**UDP-N-acetylglucosamine 2-epimerase (SAOUHSC_00120), Staphylococcus aureus [Q2G1K2]**

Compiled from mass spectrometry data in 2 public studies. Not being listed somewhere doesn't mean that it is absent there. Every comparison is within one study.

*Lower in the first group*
- monensin-resistant mutant 1 vs susceptible parent strain — Staphylococcus aureus USA300 JE2 strains grown in Mueller-Hinton broth — 1.8-fold (n=2)
- monensin-resistant mutant 2 vs susceptible parent strain — Staphylococcus aureus USA300 JE2 strains grown in Mueller-Hinton broth — 6.1-fold (n=2)
- monensin-resistant mutant 3 vs susceptible parent strain — Staphylococcus aureus USA300 JE2 strains grown in Mueller-Hinton broth — 5-fold (n=2)
- monensin-resistant mutant 4 vs susceptible parent strain — Staphylococcus aureus USA300 JE2 strains grown in Mueller-Hinton broth — 2.8-fold (n=2)
- 3.13 µM I16 vs DMSO, stationary phase — Staphylococcus aureus NCTC 8325 cultures in stationary growth phase — 12-fold (n=3)